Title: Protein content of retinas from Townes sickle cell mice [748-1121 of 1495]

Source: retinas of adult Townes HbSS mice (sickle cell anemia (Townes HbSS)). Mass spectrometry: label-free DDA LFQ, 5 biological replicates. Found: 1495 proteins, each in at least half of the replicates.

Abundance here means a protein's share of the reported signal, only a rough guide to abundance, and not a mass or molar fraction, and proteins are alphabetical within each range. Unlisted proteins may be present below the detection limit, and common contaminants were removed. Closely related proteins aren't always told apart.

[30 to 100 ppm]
Symbol	Name
Acad8	Isobutyryl-CoA dehydrogenase, mitochondrial
Acad9	Complex I assembly factor ACAD9, mitochondrial
Acta1	Actin, alpha skeletal muscle
Acyp1	Acylphosphatase-1
Add3	Gamma-adducin
Adk	Adenosine kinase
Ahsg	Alpha-2-HS-glycoprotein
Aimp1	Aminoacyl tRNA synthase complex-interacting multifunctional protein 1
Ak4	Adenylate kinase 4, mitochondrial
Aldh6a1	Methylmalonate-semialdehyde/malonate-semialdehyde dehydrogenase [acylating], mitochondrial
Apeh	Acylamino-acid-releasing enzyme
Appl1	DCC-interacting protein 13-alpha
Asl	Argininosuccinate lyase
Atp2a2	Sarcoplasmic/endoplasmic reticulum calcium ATPase 2
C2cd2l	Phospholipid transfer protein C2CD2L
Ca3	Carbonic anhydrase 3
Cacna2d1	Voltage-dependent calcium channel subunit alpha-2/delta-1
Calb2	Calretinin
Calr	Calreticulin
Ces1c	Carboxylesterase 1C
Chmp4b	Charged multivesicular body protein 4b
Cops8	COP9 signalosome complex subunit 8
Cplx2	Complexin-2
Cryz	Quinone oxidoreductase
Ctsb	Cathepsin B
Decr1	2,4-dienoyl-CoA reductase [(3E)-enoyl-CoA-producing], mitochondrial
Dek	Protein DEK
Dnpep	Aspartyl aminopeptidase
Dr1	Protein Dr1
Dynll2	Dynein light chain 2, cytoplasmic
Echs1	Enoyl-CoA hydratase, mitochondrial
Eif3i	Eukaryotic translation initiation factor 3 subunit I
Eif4h	Eukaryotic translation initiation factor 4H
Eloc	Elongin-C
Ephx2	Bifunctional epoxide hydrolase 2
Eps15l1	Epidermal growth factor receptor substrate 15-like 1
Fahd2a	Oxaloacetate tautomerase Fahd2a, mitochondrial
Gars1	Glycine--tRNA ligase
Gnaq	Guanine nucleotide-binding protein G(q) subunit alpha
Gnas	Guanine nucleotide-binding protein G(s) subunit alpha isoforms short
Gng13	Guanine nucleotide-binding protein G(I)/G(S)/G(O) subunit gamma-13
Gng5	Guanine nucleotide-binding protein G(I)/G(S)/G(O) subunit gamma-5
Gns	N-acetylglucosamine-6-sulfatase
Gss	Glutathione synthetase
Hbz	Hemoglobin subunit zeta
Hcfc1	Host cell factor 1
Hnrnpd	Heterogeneous nuclear ribonucleoprotein D0
Hsd17b8	(3R)-3-hydroxyacyl-CoA dehydrogenase
Htatsf1	17S U2 SnRNP complex component HTATSF1
Kcnb1	Potassium voltage-gated channel subfamily B member 1
Kcnd3/Kcnd2	A-type voltage-gated potassium channel KCND3
Klc1	Kinesin light chain 1
Lgsn	Lengsin
Lsm3	U6 snRNA-associated Sm-like protein LSm3
Macroh2a2	Core histone macro-H2A.2
Me1	NADP-dependent malic enzyme
Mecr	Enoyl-[acyl-carrier-protein] reductase, mitochondrial
Msi1	RNA-binding protein Musashi homolog 1
Mtch1	Mitochondrial carrier homolog 1
Myh10	Myosin-10
Myh14	Myosin-14
Myl12b	Myosin regulatory light chain 12B
Ndufb10	NADH dehydrogenase [ubiquinone] 1 beta subcomplex subunit 10
Ndufs7	NADH dehydrogenase [ubiquinone] iron-sulfur protein 7, mitochondrial
Ndufv1	NADH dehydrogenase [ubiquinone] flavoprotein 1, mitochondrial
Ndufv3	NADH:ubiquinone oxidoreductase core subunit V3
Nfasc	Neurofascin
Nipsnap1	Protein NipSnap homolog 1
Nt5c	5'(3')-deoxyribonucleotidase, cytosolic type
Nucb1	Nucleobindin-1
Oat	Ornithine aminotransferase, mitochondrial
Paics	Bifunctional phosphoribosylaminoimidazole carboxylase/phosphoribosylaminoimidazole succinocarboxamide synthetase
Pak2	Serine/threonine-protein kinase PAK 2
Pcmt1	Protein-L-isoaspartate(D-aspartate) O-methyltransferase
Pea15	Astrocytic phosphoprotein PEA-15
Phb2	Prohibitin-2
Pitpnm1	Membrane-associated phosphatidylinositol transfer protein 1
Plec	Plectin
Plpp3	Phospholipid phosphatase 3
Plxnb2	Plexin-B2
Pnn	Pinin
Ppil1	Peptidyl-prolyl cis-trans isomerase-like 1
Praf2	PRA1 family protein 2
Prkca	Protein kinase C alpha type
Psap	Prosaposin
Psat1	Phosphoserine aminotransferase
Psma4	Proteasome subunit alpha type-4
Psmc2	26S proteasome regulatory subunit 7
Psmd1	26S proteasome non-ATPase regulatory subunit 1
Psmd5	26S proteasome non-ATPase regulatory subunit 5
Pspc1	Paraspeckle component 1
Ptprz1	Receptor-type tyrosine-protein phosphatase zeta
Pygb	Glycogen phosphorylase, brain form
Rab18	Ras-related protein Rab-18
Rack1	Small ribosomal subunit protein RACK1
Reep6	Receptor expression-enhancing protein 6
Rpl24	Large ribosomal subunit protein eL24
Rpl5	Large ribosomal subunit protein uL18
Rpl7a	Large ribosomal subunit protein eL8
Rpn1	Dolichyl-diphosphooligosaccharide--protein glycosyltransferase subunit 1
Rprd1b	Regulation of nuclear pre-mRNA domain-containing protein 1B
Rps14	Small ribosomal subunit protein uS11
Rps16	Small ribosomal subunit protein uS9
Rps17	Small ribosomal subunit protein eS17
Rufy3	Protein RUFY3
Safb	Scaffold attachment factor B1
Sars1	Serine--tRNA ligase, cytoplasmic
Septin11	Septin-11
Sfxn1	Sideroflexin-1
Sgta	Small glutamine-rich tetratricopeptide repeat-containing protein alpha
Snrnp200	U5 small nuclear ribonucleoprotein 200 kDa helicase
Snrpd3	Small nuclear ribonucleoprotein Sm D3
Sntb1	Beta-1-syntrophin
Srrm1	Serine/arginine repetitive matrix protein 1
Stam	Signal transducing adapter molecule 1
Supt5h	Transcription elongation factor SPT5
Syne1	Nesprin-1
Timm13	Mitochondrial import inner membrane translocase subunit Tim13
Tom1l2	TOM1-like protein 2
Tpd52l2	Tumor protein D54
Tppp	Tubulin polymerization-promoting protein
Tppp3	Tubulin polymerization-promoting protein family member 3
Uba2	SUMO-activating enzyme subunit 2
Ubxn1	UBX domain-containing protein 1
Xpnpep1	Xaa-Pro aminopeptidase 1
Xpo1	Exportin-1
Yars1	Tyrosine--tRNA ligase, cytoplasmic
Zranb2	Zinc finger Ran-binding domain-containing protein 2

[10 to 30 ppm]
Symbol	Protein name
2410004B18Rik	UPF0690 protein C1orf52 homolog
Aak1	AP2-associated protein kinase 1
Abca8a/Abca9	ABC-type organic anion transporter ABCA8A
Aco1	Cytoplasmic aconitate hydratase
Acot13	Acyl-coenzyme A thioesterase 13
Acsl1	Long-chain-fatty-acid--CoA ligase 1
Acsl6	Long-chain-fatty-acid--CoA ligase 6
Actl6a	Actin-like protein 6A
Actr10	Actin-related protein 10
Actr2	Actin-related protein 2
Acy1	Aminoacylase-1
Adh5	Alcohol dehydrogenase class-3
Adprh	ADP-ribosylhydrolase ARH1
Adsl	Adenylosuccinate lyase
Ago2	Protein argonaute-2
Agpat3	1-acyl-sn-glycerol-3-phosphate acyltransferase gamma
Aifm1	Apoptosis-inducing factor 1, mitochondrial
Akap12	A-kinase anchor protein 12
Aldh9a1	4-trimethylaminobutyraldehyde dehydrogenase
Alyref2/Alyref	Aly/REF export factor 2
Ap3m2	AP-3 complex subunit mu-2
Apoa1	Apolipoprotein A-I
Aprt	Adenine phosphoribosyltransferase
Ark2n	Protein ARK2N
As3mt	Arsenite methyltransferase
Atp2b3	Calcium-transporting ATPase
Auh	Methylglutaconyl-CoA hydratase, mitochondrial
Btbd8	BTB/POZ domain-containing protein 8
Cacna2d2	Voltage-dependent calcium channel subunit alpha-2/delta-2
Cacybp	Calcyclin-binding protein
Cd81	CD81 antigen
Cdh2	Cadherin-2
Cdv3	Protein CDV3
Celf2	CUGBP Elav-like family member 2
Clic1	Chloride intracellular channel protein 1
Clic6	Chloride intracellular channel protein 6
Cmas	N-acylneuraminate cytidylyltransferase
Cnbp	CCHC-type zinc finger nucleic acid binding protein
Cnpy2	Protein canopy homolog 2
Cntn1	Contactin-1
Copa	Coatomer subunit alpha
Copg1	Coatomer subunit gamma-1
Cops2	COP9 signalosome complex subunit 2
Cops3	COP9 signalosome complex subunit 3
Cops5	COP9 signalosome complex subunit 5
Coro1b	Coronin-1B
Cox4i2	Cytochrome c oxidase subunit 4 isoform 2, mitochondrial
Cox7a2	Cytochrome c oxidase subunit 7A2, mitochondrial
Csde1	Cold shock domain-containing protein E1
Csnk2a1	Casein kinase II subunit alpha
Cstf2t	Cleavage stimulation factor subunit 2 tau variant
Cttn	Src substrate cortactin
Cuta	Protein CutA
Cygb	Cytoglobin
Cyrib	CYFIP-related Rac1 interactor B
Dctn6	Dynactin subunit 6
Ddx1	ATP-dependent RNA helicase DDX1
Ddx19a	ATP-dependent RNA helicase DDX19A
Dhdh	Trans-1,2-dihydrobenzene-1,2-diol dehydrogenase
Dlg2	Disks large homolog 2
Dlg4	Disks large homolog 4
Dnm1l	Dynamin-1-like protein
Dpp6	A-type potassium channel modulatory protein DPP6
Dpysl5	Dihydropyrimidinase-related protein 5
Dync1li1	Cytoplasmic dynein 1 light intermediate chain 1
Dysf	Dysferlin
Eftud2	116 kDa U5 small nuclear ribonucleoprotein component
Eif3e	Eukaryotic translation initiation factor 3 subunit E
Eif3f	Eukaryotic translation initiation factor 3 subunit F
Eif5a/Eif5a2	Eukaryotic translation initiation factor 5A-1
Elavl3	ELAV-like protein 3
Eno3	Beta-enolase
Erp44	Endoplasmic reticulum resident protein 44
Etfdh	Electron transfer flavoprotein-ubiquinone oxidoreductase, mitochondrial
FAM120A	Constitutive coactivator of PPAR-gamma-like protein 1
Farsa	Phenylalanine--tRNA ligase alpha subunit
Fasn	Fatty acid synthase
Fis1	Mitochondrial fission 1 protein
Gart	Trifunctional purine biosynthetic protein adenosine-3
Gcsh	Glycine cleavage system H protein, mitochondrial
Glmn	Glomulin
Gnb5	Guanine nucleotide-binding protein subunit beta-5
Golga5	Golgin subfamily A member 5
Gripap1	GRIP1-associated protein 1
Grn	Progranulin
Gsk3b	Glycogen synthase kinase-3 beta
Gsr	Glutathione reductase, mitochondrial
Gsto1	Glutathione S-transferase omega-1
Gyg1	Glycogenin-1
Hadha	Trifunctional enzyme subunit alpha, mitochondrial
Hars1	Histidine--tRNA ligase, cytoplasmic
Hdgfl3	Hepatoma-derived growth factor-related protein 3
Hmgcl	Hydroxymethylglutaryl-CoA lyase, mitochondrial
Hnrnpdl	Heterogeneous nuclear ribonucleoprotein D-like
Hsd17b10	3-hydroxyacyl-CoA dehydrogenase type-2
Hspa12a	Heat shock 70 kDa protein 12A
Idh3b	Isocitrate dehydrogenase
Iglon5	IgLON family member 5
Impdh2	Inosine-5'-monophosphate dehydrogenase 2
Ipo5	Importin-5
Iqsec3	IQ motif and SEC7 domain-containing protein 3
Ivd	Isovaleryl-CoA dehydrogenase, mitochondrial
Kbtbd11	Kelch repeat and BTB domain-containing protein 11
Kdm1a	Lysine-specific histone demethylase 1A
L2hgdh	L-2-hydroxyglutarate dehydrogenase, mitochondrial
Lamb2	Laminin subunit beta-2
Lamtor1	Ragulator complex protein LAMTOR1
Lgalsl	Galectin-related protein
Lrrc59	Leucine-rich repeat-containing protein 59
Lsm5	U6 snRNA-associated Sm-like protein LSm5
Map1a	Microtubule-associated protein 1A
Mapk3	Mitogen-activated protein kinase 3
Mapre2	Microtubule-associated protein RP/EB family member 2
Marchf5	E3 ubiquitin-protein ligase MARCHF5
Mat2a	S-adenosylmethionine synthase isoform type-2
Mlf2	Myeloid leukemia factor 2
Mpc2	Mitochondrial pyruvate carrier 2
Mpp4	MAGUK p55 subfamily member 4
Msra	Mitochondrial peptide methionine sulfoxide reductase
Mt1	Metallothionein-1
Mt2	Metallothionein-2
Mtap	S-methyl-5'-thioadenosine phosphorylase
Myh9	Myosin-9
Nap1l1	Nucleosome assembly protein 1-like 1
Nars1	Asparagine--tRNA ligase, cytoplasmic
Ncald	Neurocalcin-delta
Ncam2	Neural cell adhesion molecule 2
Nceh1	Neutral cholesterol ester hydrolase 1
Ncln	BOS complex subunit NCLN
Ncoa5	Nuclear receptor coactivator 5
Ndrg3	Protein NDRG3
Ndufa1	NADH dehydrogenase [ubiquinone] 1 alpha subcomplex subunit 1
Ndufa6	NADH dehydrogenase [ubiquinone] 1 alpha subcomplex subunit 6
Ndufa9	NADH dehydrogenase [ubiquinone] 1 alpha subcomplex subunit 9, mitochondrial
Ndufs2	NADH dehydrogenase [ubiquinone] iron-sulfur protein 2, mitochondrial
Ndufv2	NADH dehydrogenase [ubiquinone] flavoprotein 2, mitochondrial
Nefm	Neurofilament medium polypeptide
Nit2	Omega-amidase NIT2
Npl	N-acetylneuraminate lyase
Nrf1	Nuclear respiratory factor 1
Nt5e	5'-nucleotidase
Nudt21	Cleavage and polyadenylation specificity factor subunit 5
Optn	Optineurin
Pa2g4	Proliferation-associated protein 2G4
Pabpn1	Polyadenylate-binding protein 2
Pacsin2	Protein kinase C and casein kinase substrate in neurons protein 2
Pafah1b3	Platelet-activating factor acetylhydrolase IB subunit alpha1
Pcbp4	Poly(rC)-binding protein 4
Pcmtd2	Protein-L-isoaspartate O-methyltransferase domain-containing protein 2
Pdcd6ip	Programmed cell death 6-interacting protein
Pde6d	Retinal rod rhodopsin-sensitive cGMP 3',5'-cyclic phosphodiesterase subunit delta
Pgm2l1	Glucose 1,6-bisphosphate synthase
Pgm3	Phosphoacetylglucosamine mutase
Pin1	Peptidyl-prolyl cis-trans isomerase NIMA-interacting 1
Pls3/Lcp1	Plastin-3
Pmm1	Phosphomannomutase 1
Pold2	DNA polymerase delta subunit 2
Polr2c	DNA-directed RNA polymerase II subunit RPB3
Ppm1g	Protein phosphatase 1G
Ppp1cb	Serine/threonine-protein phosphatase PP1-beta catalytic subunit
Ppp1r12a	Protein phosphatase 1 regulatory subunit 12A
Ppp1r2	Protein phosphatase inhibitor 2
Ppp3cb	Serine/threonine-protein phosphatase 2B catalytic subunit beta isoform
Prdx3	Thioredoxin-dependent peroxide reductase, mitochondrial
Prepl	Prolyl endopeptidase-like
Prkacb/Prkaca	cAMP-dependent protein kinase catalytic subunit beta
Prpf8	Pre-mRNA-processing-splicing factor 8
Prps1/Prps2	Ribose-phosphate pyrophosphokinase 1
Prxl2a	Peroxiredoxin-like 2A
Psmb3	Proteasome subunit beta type-3
Psmc6	26S proteasome regulatory subunit 10B
Psmd11	26S proteasome non-ATPase regulatory subunit 11
Psmd2	26S proteasome non-ATPase regulatory subunit 2
Psmd6	26S proteasome non-ATPase regulatory subunit 6
Psme1	Proteasome activator complex subunit 1
Psme3ip1	PSME3-interacting protein
Ptbp2	Polypyrimidine tract-binding protein 2
Ptpa	Serine/threonine-protein phosphatase 2A activator
Puf60	Poly(U)-binding-splicing factor PUF60
Rab1b	Ras-related protein Rab-1B
Rab21	Ras-related protein Rab-21
Rab2a	Ras-related protein Rab-2A
Rab35	Ras-related protein Rab-35
Rab5b	Ras-related protein Rab-5B
Rab5c	Ras-related protein Rab-5C
Rabep1	Rab GTPase-binding effector protein 1
Raly	RNA-binding protein Raly
Rangap1	Ran GTPase-activating protein 1
Rars1	Arginine--tRNA ligase, cytoplasmic
Rbbp7	Histone-binding protein RBBP7
Rbbp9	Serine hydrolase RBBP9
Rbm39	RNA-binding protein 39
Rbmxl1/Rbmx	RNA binding motif protein, X-linked-like-1
Rhot2	Mitochondrial Rho GTPase 2
Ring1	E3 ubiquitin-protein ligase RING1
Rnpep	Aminopeptidase B
Rpe	Ribulose-phosphate 3-epimerase
Rpl19	Large ribosomal subunit protein eL19
Rpl22	Large ribosomal subunit protein eL22
Rpl23a	Large ribosomal subunit protein uL23
Rpl36	Large ribosomal subunit protein eL36
S100a9	Protein S100-A9
Sacm1l	Phosphatidylinositol-3-phosphatase SAC1
Sart1	U4/U6.U5 tri-snRNP-associated protein 1
Scamp5	Secretory carrier-associated membrane protein 5
Scg2	Secretogranin-2
Sec61b	Protein transport protein Sec61 subunit beta
Septin6	Septin-6
Serpina1d/Serpina1c/Serpina1b/…	Alpha-1-antitrypsin 1-4
Serpina3c/Serpina3n/Serpina3m/…	Serine protease inhibitor A3C
Sf3a1	Splicing factor 3A subunit 1
Sf3b3	Splicing factor 3B subunit 3
Sh3glb1	Endophilin-B1
Shmt2	Serine hydroxymethyltransferase, mitochondrial
Sirpa	Tyrosine-protein phosphatase non-receptor type substrate 1
Slc24a1	Sodium/potassium/calcium exchanger 1
Slc2a3	Solute carrier family 2, facilitated glucose transporter member 3
Snrpd1	Small nuclear ribonucleoprotein Sm D1
Snrpf	Small nuclear ribonucleoprotein F
Snrpg	Small nuclear ribonucleoprotein G
Snx1	Sorting nexin-1
Sptbn2	Spectrin beta chain
Src	Proto-oncogene tyrosine-protein kinase Src
Srp9	Signal recognition particle 9 kDa protein
Stoml2	Stomatin-like protein 2, mitochondrial
Strap	Serine-threonine kinase receptor-associated protein
Strn3	Striatin-3
Stub1	E3 ubiquitin-protein ligase CHIP
Suclg1	Succinate--CoA ligase [ADP/GDP-forming] subunit alpha, mitochondrial
Tln2	Talin-2
Tom1	Target of Myb1 membrane trafficking protein
Tomm70	Mitochondrial import receptor subunit TOM70
Top2b	DNA topoisomerase 2-beta
Trmt112	Multifunctional methyltransferase subunit TRM112-like protein
Ttn	Titin
Tulp1	Tubby-related protein 1
Txndc17	Thioredoxin domain-containing protein 17
Upf1	Regulator of nonsense transcripts 1
Uso1	General vesicular transport factor p115
Vapa	Vesicle-associated membrane protein-associated protein A
Vapb	Vesicle-associated membrane protein-associated protein B
Vbp1	Prefoldin subunit 3
Wars1	Tryptophan--tRNA ligase, cytoplasmic
Wdr77	Methylosome protein WDR77
Znf385a	Zinc finger protein 385A
Zyx	Zyxin